Saccharomyces cerevisiae UBC13 (Ubiquitin-conjugating enzyme E2 13)

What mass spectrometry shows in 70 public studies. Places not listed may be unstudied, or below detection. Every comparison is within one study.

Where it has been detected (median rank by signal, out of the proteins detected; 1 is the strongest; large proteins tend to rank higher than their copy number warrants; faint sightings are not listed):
- cultured cells	no. 910 of 3300 (64 studies, middle half 750 to 1200)
- meiotic cells	no. 810 of 2600 (1 study)
- colonies	no. 900 of 2500 (1 study)

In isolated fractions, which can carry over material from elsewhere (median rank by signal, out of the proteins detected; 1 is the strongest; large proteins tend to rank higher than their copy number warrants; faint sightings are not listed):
- cultured cells, nucleus	no. 260 of 3300 (1 study)
- cultured cells, cytosol	no. 510 of 2600 (1 study)

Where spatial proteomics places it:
- cytosol	yeast cells

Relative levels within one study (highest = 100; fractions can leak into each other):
- fractions of cultured cells: cytosol 100, 3,000 g pellet 26, 12,000 g pellet 25, 1,000 g pellet 24, down to 78,000 g pellet 19

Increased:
- 42 °C for 30 min vs 25 °C, in Saccharomyces cerevisiae cultures (total lysate): 16× (n=3)
- NatB catalytic subunit (naa20) knockout vs wild type, both in synthetic complete medium at 30 °C, in BY4741 yeast cells: 2.1× (n=4)
- Zeocin vs untreated, in wild-type cells, in chromatin fraction of alpha-factor G1-arrested Saccharomyces cerevisiae cells: 1.5× (n=3)
- 10 h vs 0 h in sporulation medium, in diploid SK1 budding yeast cells: 1.6× (n=3)
- desiccated and rehydrated soluble fraction vs total lysate, in clarified lysate of Saccharomyces cerevisiae BY4742 cells from log-phase culture: 1.8× (n=3)

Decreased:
- 42 °C for 60 min vs 25 °C, Hsf1-depleted Msn2/4-deleted cells, in Saccharomyces cerevisiae cells: 2× (n=3)
- ethanol vs glucose as carbon source, wild type, in Saccharomyces cerevisiae cells: 1.7× (n=4)

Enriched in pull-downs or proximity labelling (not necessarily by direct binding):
- Hsp78-GFP pull-down vs control pull-down, both in rho0 cells, in anti-GFP pull-downs from Saccharomyces cerevisiae rho0 cells lacking mitochondrial DNA grown in galactose medium: quantified only in rho0 Hsp78-GFP (n=4)